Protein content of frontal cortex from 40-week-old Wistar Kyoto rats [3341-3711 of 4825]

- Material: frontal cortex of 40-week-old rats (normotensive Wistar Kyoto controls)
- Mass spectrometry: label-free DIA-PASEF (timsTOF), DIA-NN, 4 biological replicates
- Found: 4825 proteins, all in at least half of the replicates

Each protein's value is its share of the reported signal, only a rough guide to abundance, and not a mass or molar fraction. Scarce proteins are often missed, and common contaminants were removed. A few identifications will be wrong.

- Kcnb1 [P15387] | 34 ppm
- Rras [D3Z8L7] | 34 ppm
- Cmip [A0A0G2JYB9] | 34 ppm
- Slc25a20 [P97521] | 34 ppm
- Tbc1d13 [D4AEG7] | 34 ppm
- Rusf1 [Q499P8] | 34 ppm
- Fam50a [G3V9M8] | 34 ppm
- Ndufaf6 [D3ZN43] | 34 ppm
- Szt2 [D3ZUQ8] | 34 ppm
- Csdc2 [Q63430] | 34 ppm
- Lcp1 [A0A8I6G984] | 34 ppm
- Pgbd5 [D3ZSZ4] | 34 ppm
- Cdh13 [Q8R490] | 34 ppm
- H1-0 [P43278] | 34 ppm
- Tfcp2 [A0A8I6AB07] | 34 ppm
- Asmtl [A0A8I5ZM76] | 33 ppm
- Ddx23 [G3V9M1] | 33 ppm
- Sec16a [A0A8I5ZTA3] | 33 ppm
- Usp46 [F1M625] | 33 ppm
- Rabgef1 [A0A8I6ABA8] | 33 ppm
- Kank4 [A0A8I6A9C5] | 33 ppm
- Otulin [B0BMY6] | 33 ppm
- Csmd2 [A0A0G2K6F2] | 33 ppm
- Ccdc51 [Q5PPN7] | 33 ppm
- Ttc3 [D3ZSP7] | 33 ppm
- Gigyf2 [A0A096MKC0] | 33 ppm
- Pdcl [Q63737] | 33 ppm, found in 3 of 4
- Zbtb49 [A0A0G2JT85] | 33 ppm, found in 3 of 4
- Elavl2 [Q8CH84] | 33 ppm
- Jam2 [A0A8I6ANZ9] | 33 ppm
- Agrn [P25304] | 33 ppm
- Tjp2 [A0A8I6ALD4] | 33 ppm
- Osgep [Q9WVS2] | 33 ppm
- Rps6kb1 [P67999] | 33 ppm
- Trappc4 [Q69BT7] | 33 ppm
- Plcl1 [Q62688] | 33 ppm
- Ranbp6 [D4A634] | 33 ppm
- Arhgef12 [A0A0G2K860] | 33 ppm
- Rxra [Q05343] | 33 ppm
- Prkci [F1M7Y5] | 33 ppm
- Hip1 [A0A8I5Y6T0] | 33 ppm
- Fam120b [A0A8I6A0B3] | 33 ppm
- Stau2 [Q68SB1] | 33 ppm
- Spns1 [Q2YDU8] | 33 ppm
- Bltp3a [A0A8I6A3T8] | 33 ppm
- Wdr20 [A0A0G2K2B7] | 33 ppm
- Enpp4 [D4A2W1] | 33 ppm
- Chmp7 [D4A7H9] | 33 ppm
- Copg2 [D4ABY2] | 33 ppm
- Snu13 [P55770] | 33 ppm
- Rcc2 [F1LVV4] | 33 ppm
- Stx17 [Q9Z158] | 33 ppm
- Sirt3 [A0A8I5XWT5] | 33 ppm
- Atpaf1 [D3ZY50] | 33 ppm
- Pigt [A0A8I6GIH3] | 32 ppm
- Prkcz [P09217] | 32 ppm
- LOC120094611 [A0A8J8YIF0] | 32 ppm, found in 3 of 4
- Tmem201 [D3ZBW3] | 32 ppm
- Fgg [P02680] | 32 ppm
- Slc15a2 [Q63424] | 32 ppm
- Pigs [Q5XI31] | 32 ppm
- Enpep [P50123] | 32 ppm
- Stoml2 [Q4FZT0] | 32 ppm
- Dgkq [D3ZEY4] | 32 ppm
- Ephb3 [A0A8I5ZVE3] | 32 ppm
- Mtch1 [A0A1W2Q6G8] | 32 ppm
- Lpcat4 [D3ZR52] | 32 ppm
- Pbdc1 [A0A8I6GM43] | 32 ppm
- Tdrkh [G3V8T7] | 32 ppm
- Mrpl4 [D4A131] | 32 ppm
- Metap1d [G3V670] | 32 ppm
- Dnajc10 [Q498R3] | 32 ppm
- Mfsd4a [A0A0G2K6P5] | 32 ppm
- R3hdm2 [A0A0G2K4E8] | 32 ppm
- Unc119b [A0A0G2K351] | 32 ppm
- Ppat [P35433] | 32 ppm
- Vipas39 [Q5PQN6] | 32 ppm
- Stk32c [D4A3D9] | 32 ppm
- Hmbs [P19356] | 32 ppm
- Sema4a [F7F3I7] | 32 ppm
- Smpd1 [F7ETC0] | 32 ppm
- Inpp5k [A0A0G2K2Z2] | 32 ppm, found in 3 of 4
- Supv3l1 [Q5EBA1] | 32 ppm
- Gatad2b [A0A0G2JZR6] | 32 ppm
- Ddx46 [Q62780] | 32 ppm
- Exoc6 [O54923] | 32 ppm
- Apip [D3ZUI1] | 32 ppm
- Serpina1 [P17475] | 32 ppm
- Ypel5 [D4A4Q3] | 32 ppm
- Prodh [F1MAR6] | 32 ppm
- Osgepl1 [Q4V7F3] | 32 ppm
- Sdsl [A0A6N3IN21] | 32 ppm
- Mtx2 [A0A8I5ZLV1] | 32 ppm
- Xxylt1 [D4ADL7] | 32 ppm
- Tnc [A0A0G2K1L0] | 32 ppm
- Hmgb3 [A0A0G2JVF5] | 32 ppm
- Scyl2 [A0A0G2JVC2] | 31 ppm
- Aimp2 [Q32PX2] | 31 ppm
- Trim46 [A0A0G2JXN2] | 31 ppm
- Ebag9 [Q5PQP2] | 31 ppm
- Mpped2 [B1WBP0] | 31 ppm
- Iqsec2 [A0A8I5Y7S8] | 31 ppm
- Ubfd1 [G3V8E4] | 31 ppm
- Pex14 [Q642G4] | 31 ppm
- Rimoc1 [A0A0G2JVL5] | 31 ppm
- Cog2 [D3ZT01] | 31 ppm
- Megf9 [D4A3L3] | 31 ppm
- Ogt [A0A0G2K3V4] | 31 ppm
- Frmd5 [A0A8I6B053] | 31 ppm
- Tiam1 [A0A8I6AC12] | 31 ppm
- Lpgat1 [A0A8I6G2Q6] | 31 ppm
- Ankrd29 [A0A8I6A693] | 31 ppm
- Bmpr2 [A0A8I6AM39] | 31 ppm
- Ap3m1 [P53676] | 31 ppm
- Mt-cyb [P00159] | 31 ppm
- Rundc3a [A0A0G2JW67] | 31 ppm
- Gys1 [A2RRU1] | 31 ppm
- Luzp1 [Q9ESV1] | 31 ppm
- Fbll1 [D3ZVA5] | 31 ppm
- Robo2 [A0A0G2JZA1] | 31 ppm
- Mrpl3 [P18665] | 31 ppm
- Ttc9b [D3ZTK0] | 31 ppm
- Tgfbrap1 [A0A0G2JV19] | 31 ppm
- Ivns1abp [A0A0G2K427] | 31 ppm, found in 3 of 4
- Shank2 [Q9QX74] | 31 ppm
- Lsm3 [D4A7U6] | 31 ppm
- Sugp2 [A0A8I6A138] | 31 ppm
- Aass [A2VCW9] | 31 ppm
- Prcp [D4AA31] | 31 ppm
- Stk38l [A0A0G2JT94] | 31 ppm
- Ptbp1 [Q00438] | 31 ppm
- Srsf11 [A0A0G2QC38] | 31 ppm
- Dnajc16 [Q5FVM7] | 31 ppm
- Sf3a1 [D3ZQM0] | 31 ppm
- Prune2 [Q5BJR4] | 31 ppm
- Denr [D3ZU54] | 31 ppm
- Shtn1 [A0MZ67] | 31 ppm
- Safb [O88453] | 31 ppm
- Spock1 [F1M6V6] | 31 ppm
- Abhd17b [Q6AY17] | 31 ppm
- Rmnd1 [E9PU34] | 31 ppm
- Elfn2 [D3ZH36] | 31 ppm
- Mrpl15 [A0A8I6A254] | 30 ppm
- Serpinb6a [A0A8I6A6H8] | 30 ppm
- Slitrk5 [M0R9U3] | 30 ppm
- Il1rapl1 [P59824] | 30 ppm
- Scn4b [Q7M730] | 30 ppm
- Dhx36 [D4A2Z8] | 30 ppm
- Myo6 [A0A8I5Y7N7] | 30 ppm
- Smarcd1 [A0A8I6AJE1] | 30 ppm
- Actn2 [A0A8I5ZN92] | 30 ppm
- Ppp1r9b [O35274] | 30 ppm
- Gfm2 [Q5BJP6] | 30 ppm
- Slc25a24 [F7EXY7] | 30 ppm
- Mast3 [A0A0G2JVL3] | 30 ppm
- Rab33a [D3ZCU8] | 30 ppm
- Eif2b5 [Q64350] | 30 ppm
- Pla2g6 [P97570] | 30 ppm
- Acvr1b [P80202] | 30 ppm
- Dpp8 [D3ZHQ1] | 30 ppm
- Serpinb9 [A0A8I6A0T8] | 30 ppm
- Emc1 [A0A8I5ZYA8] | 30 ppm
- Stxbp3 [Q99PV2] | 30 ppm
- Coq10a [A0A0G2JYY6] | 30 ppm
- Arl8a [D3ZPP2] | 30 ppm
- Stim1 [P84903] | 30 ppm
- Rpap3 [Q68FQ7] | 30 ppm
- Srgap1 [A0A8I5ZJB2] | 30 ppm
- Ipo4 [A0A8I6ABI2] | 30 ppm
- Rundc3b [Q3B7K9] | 30 ppm
- Rhoc [B2RYP0] | 30 ppm
- Msi2 [A0A8I6AQW7] | 30 ppm
- Ppp3cc [A0A0G2K820] | 30 ppm
- Padi2 [P20717] | 30 ppm
- Rprd1b [A0A8I6AFR9] | 30 ppm
- Slit2 [Q9WVC1] | 30 ppm
- Pyroxd2 [Q68FT3] | 30 ppm
- Ctu2 [Q3B7U4] | 30 ppm
- Ap4m1 [Q2PWT8] | 30 ppm
- Ptpn6 [P81718] | 30 ppm, found in 3 of 4
- Apex1 [P43138] | 30 ppm
- Mecp2 [Q00566] | 30 ppm
- Serpina3k [P05545] | 30 ppm
- Capn1 [P97571] | 30 ppm
- Dip2c [D3ZZB0] | 30 ppm
- Rbp1 [P02696] | 30 ppm
- Dcaf6 [A0A8I5Y6I7] | 30 ppm
- Ehbp1 [A0A8I6AC10] | 30 ppm
- Cnot1 [A0A8I6ABN6] | 30 ppm
- Hdhd5 [A0A8I6A520] | 30 ppm
- Snx16 [P57769] | 30 ppm
- Echdc2 [A0A8I5Y213] | 30 ppm
- Acin1 [A0A8I5Y5F2] | 29 ppm
- Prex2 [A0A0G2KA11] | 29 ppm
- Scrn2 [Q6AYR8] | 29 ppm
- Zc3h7b [A0A0G2K214] | 29 ppm
- Kpna6 [A0A0G2JZS1] | 29 ppm
- Usp19 [Q6J1Y9] | 29 ppm
- Mboat7 [G3V7N6] | 29 ppm
- Ubtd2 [A0A8I5ZW20] | 29 ppm
- Ppcs [D4A6X7] | 29 ppm
- Exosc4 [D4A4Y0] | 29 ppm
- Nrk [F1LZB6] | 29 ppm
- Mrpl40 [P83565] | 29 ppm, found in 3 of 4
- Ccar1 [A0A8I6A183] | 29 ppm
- Fn1 [P04937] | 29 ppm
- Sorcs1 [A0A8I5ZLQ5] | 29 ppm
- Selenof [Q923V8] | 29 ppm
- Gatb [A0A8I6AHE4] | 29 ppm
- Ppp6r3 [F1MAH5] | 29 ppm
- Ptcd3 [A0A8I6ANP8] | 29 ppm
- Rapgef5 [P83900] | 29 ppm
- Extl2 [F7F8T0] | 29 ppm
- C1ql3 [D4A3T5] | 29 ppm
- Ppp1r12c [A0A0G2K4R1] | 29 ppm
- Dmwd [M0RDT6] | 29 ppm
- Abcf3 [Q66H39] | 29 ppm
- Ankrd44 [A0A8I6AGL0] | 29 ppm
- Ppp2r2c [P97888] | 29 ppm
- Map4k3 [Q924I2] | 29 ppm
- Lrrc40 [G3V7I7] | 29 ppm
- Impdh1 [D3ZLZ7] | 29 ppm
- Ufl1 [B2GV24] | 29 ppm
- Mphosph8 [A0A0G2KAM1] | 29 ppm
- Prrc1 [Q3T1I4] | 29 ppm
- LOC100362814 [A0A8I6GJS5] | 29 ppm
- Ube2a [A0A0G2K8F7] | 29 ppm
- Anks1b [P0C6S7] | 29 ppm
- Dpm3 [D3ZIJ5] | 29 ppm
- Stk25 [A0A8I5ZQ80] | 29 ppm
- Cfap58 [A0A096MJJ4] | 29 ppm
- Anapc2 [F7EWF8] | 28 ppm
- Kalrn [P97924] | 28 ppm
- Rbmxl1/Rbmxrtl [D4AE41] | 28 ppm
- Ranbp9 [A0A8I5Y176] | 28 ppm
- Rnf11 [A0A8I6AJA6] | 28 ppm
- LOC108348180 [A0A8I5ZUX3] | 28 ppm
- Cfap36 [Q4V8E4] | 28 ppm
- Mrtfb [A0A8I6A614] | 28 ppm
- Trip12 [F1LP64] | 28 ppm
- Snrnp200 [F1LNJ2] | 28 ppm
- Mapk14 [P70618] | 28 ppm
- C2cd5 [A0A8I6GFP7] | 28 ppm
- Strbp [Q9JKU6] | 28 ppm
- Prkaa1 [P54645] | 28 ppm
- Fhip2a [A0A8I5ZMI3] | 28 ppm
- Ggps1 [Q6F596] | 28 ppm
- Arl1 [P61212] | 28 ppm
- Rab30 [Q5BK72] | 28 ppm
- Lrfn5 [D4A1J9] | 28 ppm
- Fxr1 [Q5XI81] | 28 ppm
- Bcl2l1 [P53563] | 28 ppm
- Stat3 [P52631] | 28 ppm
- Zbtb16 [Q5S3S9] | 28 ppm
- Ubap2 [A0A0G2JYD1] | 28 ppm
- Mon2 [D3ZCG3] | 28 ppm
- Pik3r2 [Q63788] | 28 ppm
- Nub1 [A0A8I5Y4X4] | 28 ppm
- Miga2 [A0A0G2KAE6] | 28 ppm
- Ferry3 [D4A770] | 28 ppm
- Slc4a7 [Q9R1N3] | 28 ppm
- Otud6b [D3ZGY2] | 28 ppm
- Anapc7 [D3ZIT4] | 28 ppm
- Lrsam1 [A0A8I6AEY5] | 28 ppm
- Gpr37l1 [Q9QYC5] | 28 ppm, found in 3 of 4
- Nlgn1 [Q62765] | 28 ppm
- Cth [P18757] | 28 ppm
- Wwox [A0A8I6AEI3] | 28 ppm
- Tmcc1 [A0A8I6ABR1] | 28 ppm
- Rwdd4 [Q569B7] | 28 ppm
- Dcc [Q63155] | 28 ppm
- Dctn6 [A0A8I5Y4I3] | 28 ppm
- Sh2b1 [Q62985] | 28 ppm
- Ppp1r12b [A0A8I6A6B6] | 28 ppm
- Sash1 [A0A8I5Y723] | 28 ppm
- Zfyve9 [A0A8I5ZZV6] | 28 ppm
- Entpd3 [A0A0G2K5S7] | 28 ppm
- Fam234a [Q5M7W6] | 28 ppm
- Mpdz [O55164] | 28 ppm
- Kcna4 [P15385] | 27 ppm
- Ctr9 [A0A8I5ZQE7] | 27 ppm
- Smarca4 [Q8K1P7] | 27 ppm
- Fgfr1op2 [Q6TA25] | 27 ppm
- Wdr45b [Q2MCP5] | 27 ppm
- Dnajb5 [A0A0G2K9H9] | 27 ppm
- Pkn1 [Q63433] | 27 ppm
- Marcksl1 [Q9EPH2] | 27 ppm
- Phaf1 [O08654] | 27 ppm
- Uvrag [D3ZKE1] | 27 ppm
- Fut9 [Q99JB3] | 27 ppm
- Rbm8a [Q27W01] | 27 ppm
- Nsdhl [Q5PPL3] | 27 ppm
- Kifc2 [A0A0G2K857] | 27 ppm
- Src [Q9WUD9] | 27 ppm
- Ptprj [A0A8I6GK94] | 27 ppm
- Ripor1 [Q4FZU8] | 27 ppm
- Tex264 [A6I2V0] | 27 ppm
- Sult1a1 [P17988] | 27 ppm
- Slc7a8 [Q9WVR6] | 27 ppm
- Snap29 [Q9Z2P6] | 27 ppm
- Atpaf2 [A0A8I6ABD1] | 27 ppm
- Arvcf [B4F7F3] | 27 ppm
- Nup98 [P49793] | 27 ppm
- Plgrkt [D4ACN8] | 27 ppm
- Gsdmd [A0A096MJ11] | 27 ppm
- Sez6 [A0A8I5ZN57] | 27 ppm
- Jph4 [Q69FB3] | 27 ppm
- Acsl4 [O35547] | 27 ppm
- Hspa13 [O35162] | 27 ppm
- Kcnd2 [Q63881] | 27 ppm
- Kif5a [Q6QLM7] | 27 ppm
- Mrps2 [D3ZY44] | 27 ppm
- Npdc1 [A0A8I6AS12] | 27 ppm
- Ublcp1 [Q5FWT7] | 27 ppm
- Igf2r [A0A8I6AI55] | 27 ppm
- Strada [Q7TNZ6] | 27 ppm
- Lrrtm4 [B4F7C5] | 27 ppm
- Vamp4 [A0A096MJ99] | 27 ppm
- Spin1 [Q4V8J7] | 27 ppm
- Rufy2 [A0A8I5ZTG8] | 27 ppm
- Skic2 [A0A0G2QC02] | 27 ppm
- St8sia3 [G3V8D0] | 27 ppm
- Sphk2 [A6JB73] | 27 ppm
- Marchf5 [A0A8I5YBR0] | 27 ppm, found in 3 of 4
- Satb2 [A0A0G2JZH5] | 27 ppm
- Parp1 [P27008] | 27 ppm
- Smc1a [Q9Z1M9] | 27 ppm
- Bmerb1 [Q5FVJ5] | 27 ppm
- Ptdss1 [Q5PQL5] | 27 ppm
- Brinp2 [Q8K1M8] | 27 ppm
- Vldlr [P98166] | 27 ppm
- Tph2 [Q8CGU9] | 27 ppm
- Elac2 [Q8CGS5] | 27 ppm
- Mrps23 [D3ZIN7] | 27 ppm
- Scd1/Scd2 [P07308] | 27 ppm, found in 3 of 4
- Eno3 [P15429] | 27 ppm
- Lrp1b [F1M443] | 27 ppm
- Polr2i [D4A531] | 27 ppm
- Ganc [D4A7G5] | 27 ppm
- Cpeb2 [A0A0G2JY45] | 27 ppm
- Trmt10c [Q5U2R4] | 26 ppm
- Prtfdc1 [F7F5F6] | 26 ppm
- Hp [P06866] | 26 ppm
- Csmd1 [E9PT92] | 26 ppm
- Srpk1 [A0A0U1RRU0] | 26 ppm
- Smpd3 [O35049] | 26 ppm
- Vhl [Q64259] | 26 ppm
- Mief1 [Q5XIS8] | 26 ppm
- Ppp1r13b [A0A0G2KB61] | 26 ppm
- Rbm4b [Q64LC9] | 26 ppm
- Uros [Q5XIF2] | 26 ppm
- Ranbp10 [D3Z7Z5] | 26 ppm, found in 3 of 4
- Kcnd3 [Q62897] | 26 ppm
- AABR07030729.1 [A0A0G2K7M1] | 26 ppm
- Sf3b6 [A0A8I6AFT8] | 26 ppm
- Itih5 [A0A8I5ZZF0] | 26 ppm
- As3mt [Q8VHT6] | 26 ppm
- Pls1 [A0A0G2QC04] | 26 ppm
- Anpep [P15684] | 26 ppm
- Rapgef4 [A0A8I6A857] | 26 ppm
- Rgs12 [O08774] | 26 ppm
- Lsm2 [A0A0G2K8Q7] | 26 ppm
- Esyt2 [A0A8I6A660] | 26 ppm
- Aasdhppt [B2RYJ4] | 26 ppm
- Slc7a10 [Q75T81] | 26 ppm
- Prrc2c [A0A8I6G6W8] | 26 ppm
- Gls2 [P28492] | 26 ppm
- Agfg2 [A0A0G2K7G2] | 26 ppm
- Prpf3 [A0A0G2JTI7] | 26 ppm
- Poglut3 [Q566E5] | 26 ppm
- Smcr8 [D3ZJR6] | 26 ppm